Title: MAGEA4, Melanoma-associated antigen 4 in Homo sapiens

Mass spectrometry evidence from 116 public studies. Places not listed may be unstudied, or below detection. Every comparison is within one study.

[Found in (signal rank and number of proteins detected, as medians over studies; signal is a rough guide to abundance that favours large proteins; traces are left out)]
- H1299 cells | no. 46 of 5900 (2 studies, 43 to 48)
- A375R cells | no. 81 of 5600 (1 study)
- OECM-1 cells | no. 120 of 6700 (1 study)
- A375 cells | no. 110 of 5500 (15 studies, middle half 90 to 140)
- intrahepatic cholangiocarcinoma cell lines | no. 80 of 2700 (1 study)
- A431 cells | no. 140 of 6200 (4 studies, 88 to 380)
- MDA-MB-436 cells | no. 88 of 1600 (1 study)
- MelJuso cells | no. 140 of 3400 (1 study)
- NBL-S cells | no. 160 of 3900 (1 study)
- A431/CCKBR cells | no. 170 of 3500 (1 study)
- C-33 A cells | no. 120 of 1400 (1 study)
- prostate tumor orthograft (Homo sapiens with Mus musculus) | no. 180 of 3000 (1 study)
- U2OS cells | no. 240 of 5400 (17 studies, middle half 130 to 440)
- NCI-H838 cells | no. 220 of 3100 (1 study)
- iPSC-derived neurons | no. 320 of 5500 (2 studies, 240 to 400)
- H1688 cells | no. 210 of 2200 (1 study)
- ERα-CALUX cells | no. 340 of 4700 (1 study)
- 22Rv1 cells | no. 400 of 5200 (7 studies, 210 to 1100)
- UM-UC-3 cells | no. 400 of 4100 (2 studies, 230 to 570)
- JSQ-3 cells | no. 360 of 3300 (1 study)
- cultured cancer cells | no. 810 of 8300 (1 study)
- THP-1 macrophages (Homo sapiens with Vaccinia virus) | no. 880 of 7200 (1 study)
- NCI-H1568 cells | no. 900 of 7200 (1 study)
- JHOC-5 cells | no. 1000 of 6900 (2 studies, 780 to 1200)
- SCaBER cells | no. 960 of 5400 (1 study)
- K029A cells | no. 1000 of 6300 (1 study)
- SCC13 cells | no. 920 of 4400 (1 study)
- OPM-2 cells | no. 1300 of 8100 (1 study)
- SK-MEL-147 cells | no. 1300 of 8000 (1 study)
- testis | no. 1100 of 5700 (1 study)
- TT cells | no. 1600 of 8100 (1 study)
- WM-266-4 cells | no. 960 of 2500 (1 study)
- bladder cancer cell lines | no. 1400 of 4900 (1 study)
- SQ20B cells | no. 1300 of 3200 (1 study)
- NLF cells | no. 1400 of 3600 (1 study)
- iPSC-derived cardiomyocyte differentiation culture | no. 1700 of 4400 (1 study)
- 1411H cells | no. 1200 of 2100 (1 study)
- LNCaP cells | no. 2200 of 6400 (4 studies, 1400 to 4300)
- sperm | no. 1900 of 4000 (5 studies, 1100 to 2300)
- melanoma | no. 2600 of 7400 (2 studies, 1500 to 3800)
- NCI-H929 cells | no. 2800 of 8500 (1 study)
- Ewing sarcoma xenograft tumors (Homo sapiens with Mus musculus) | no. 2300 of 5600 (1 study)
- OVSAHO cells | no. 2300 of 5000 (1 study)
- gastric cancer cell lines | no. 2900 of 7500 (1 study)
- skin fibroblasts | no. 2500 of 4100 (1 study)
- LP-1 cells | no. 3800 of 8100 (1 study)
- SK-MEL-28 cells | no. 4600 of 11000 (1 study)
- placenta barrier model | no. 4800 of 7200 (1 study)
- head and neck squamous cell carcinoma tumor | no. 6300 of 9200 (1 study)

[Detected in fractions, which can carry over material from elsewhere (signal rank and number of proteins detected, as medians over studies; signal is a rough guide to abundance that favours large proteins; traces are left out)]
- U2OS cells, SDS-insoluble fraction | no. 74 of 1000 (1 study)
- NBL-S cells, plasma membrane | no. 230 of 4800 (1 study)
- U2OS cells, mitochondrial membranes | no. 240 of 3600 (1 study)
- U2OS cells, nucleus | no. 240 of 3100 (1 study)
- H1299 cells, nuclear inclusions | no. 270 of 3300 (1 study)
- U2OS cells, mitochondria-enriched membranes | no. 320 of 3900 (1 study)
- A431 cells, culture medium | no. 220 of 1100 (1 study)
- H1703 cells, culture medium | no. 240 of 1100 (1 study)
- neuroblastoma xenograft, plasma membrane | no. 550 of 4300 (1 study)
- SK-N-AS cells, plasma membrane | no. 640 of 4400 (1 study)
- NB-EBC1 cells, plasma membrane | no. 920 of 5000 (1 study)
- lung cancer cell lines, culture medium | no. 1100 of 4100 (1 study)

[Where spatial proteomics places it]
- cytosol | U2OS cells

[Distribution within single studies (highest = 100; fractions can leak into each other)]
- SUM185PE cells 100, MDA-MB-468 cells 15, HCC1599 cells 1, HCC1937 cells 1, down to MDA-MB-453 cells 1
- TT cells 100
- U2OS cells 100, RPE1 cells 1, HEK293T cells 1, HCT116 cells 1
- A431 cells 100, Jurkat cells 91, SK-MEL-147 cells 23
- U266 cells extracellular vesicles 100
- NCI-H23 cells culture medium 100, NCI-H1437 cells culture medium 15
- NBL-S cells 100, NLF cells 26, SH-SY5Y cells 25
- JHOC-5 cells 100, OVSAHO cells 26

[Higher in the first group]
- PeS-9 (4 µM, 48 h) vs DMSO vehicle — human 22Rv1 prostate cancer cells — 1.9× (n=3)
- 22Rv1 prostate cancer cells vs benign RWPE-1 cells, both in MEM — human 22Rv1 prostate cancer cells vs human RWPE-1 benign prostate epithelial cells — quantified only in 22Rv1 (n=3)
- 12 h vs 0 h in culture, untreated — human A375 melanoma cells — 1.6× (n=3)
- venetoclax-azacitidine resistant subline vs parental — human HL-60 acute myeloid leukemia cells — 2.6× (n=4)
- iPSC 201B7 vs parental dermal fibroblasts — human induced pluripotent stem cells 201B7 vs human dermal fibroblasts HDF1388 in culture — quantified only in iPSC (n=3)
- chronic BRAF-inhibitor resistant vs parental, both DMSO-treated — human K029A melanoma cells — 24× (n=3)
- bicalutamide-resistant vs parental — human LNCaP prostate cancer cells grown in 2D culture — quantified only in Bicalutamide-resistant 2D (n=3)
- bicalutamide-resistant vs parental — human LNCaP prostate cancer cells grown as 3D organoids in matrix — quantified only in Bicalutamide-resistant 3D (n=4)
- LNCaP prostate cancer cells vs benign RWPE-1 cells, both in MEM — human LNCaP prostate cancer cells vs human RWPE-1 benign prostate epithelial cells — quantified only in LNCaP (n=3)
- squamous cell carcinoma vs adenocarcinoma — early-stage non-small cell lung cancer tumours — 2.5× (n=32)
- signet ring carcinoma cells vs non-cancerous epithelial cells — laser-microdissected cells from formalin-fixed prostate tissue of a patient with signet ring cell carcinoma — quantified only in signet ring cells (n=3)
- 500 nM decitabine vs untreated — human SKOV3-IP1 ovarian cancer cells — 59× (n=3)
- BAP1 overexpression vs control — trophoblast organoids derived from human trophoblast stem cells — 1.6× (n=3)
- H2O2 (60 min) vs untreated — chromatin fraction of human U2OS cells — 1.6× (n=4)

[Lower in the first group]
- CR-1-31-B (10 nM, 36 h) vs DMSO — human A375 melanoma cells — 1.8× (n=4)
- CR-1-31-B (10 nM, 36 h) vs DMSO — BRAF-inhibitor-resistant human A375R melanoma cells selected with PLX4032 — 1.7× (n=4)
- day 2 vs day 0 of neuronal differentiation — H9 human embryonic stem cells differentiating into induced neurons by NGN2 induction — 2.3× (n=2)
- day 4 vs day 0 of neuronal differentiation — H9 human embryonic stem cells differentiating into induced neurons by NGN2 induction — 3.9× (n=2)
- day 6 vs day 0 of neuronal differentiation — H9 human embryonic stem cells differentiating into induced neurons by NGN2 induction — 3.9× (n=2)
- day 8 vs day 0 of neuronal differentiation — H9 human embryonic stem cells differentiating into induced neurons by NGN2 induction — 5.2× (n=2); this study has 2 more such comparisons
- day 5 vs day 3 of doxycycline-induced NGN3 differentiation — human NGN3-inducible iPSC-derived neurons (NGN3m line) differentiated in culture — quantified only in Day 3 (n=3)

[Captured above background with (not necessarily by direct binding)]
- vIRF1 AAA mutant pull-down vs GFP pull-down — anti-Strep pull-downs from KSHV-infected human TREx-BCBL1-RTA cells expressing strep-tagged proteins — quantified only in vIRF1 AAA (n=2)
- HA-RPB3 pull-down vs untagged control pull-down — anti-HA pull-downs of the chromatin fraction from human U2OS SPT6-AID cells — 2× (n=3)
- GFP-VPS4a pull-down vs GFP control pull-down — anti-GFP pull-downs from human U2OS cells — 56× (n=3)

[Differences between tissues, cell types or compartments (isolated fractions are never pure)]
- KURAMOCHI vs OVSAHO cells — Homo sapiens — quantified only in OVSAHO (n=6)
- PC3 vs 22RV1 cells, both vehicle controls in full medium — Homo sapiens — 10× lower (n=2)

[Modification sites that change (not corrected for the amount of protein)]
- S89 phosphorylation (P43358): ionizing irradiation vs untreated, urea lysis — human U2OS osteosarcoma cells — 6.4× higher (n=3)
- S89 phosphorylation (P43358): ionizing irradiation vs untreated, RNA-Bee lysis — human U2OS osteosarcoma cells — 7× higher (n=3)
- S90 phosphorylation (P43358): ionizing irradiation vs untreated, urea lysis — human U2OS osteosarcoma cells — 2.8× higher (n=3)
- S90 phosphorylation (P43358): ionizing irradiation vs untreated, RNA-Bee lysis — human U2OS osteosarcoma cells — 3.5× higher (n=3)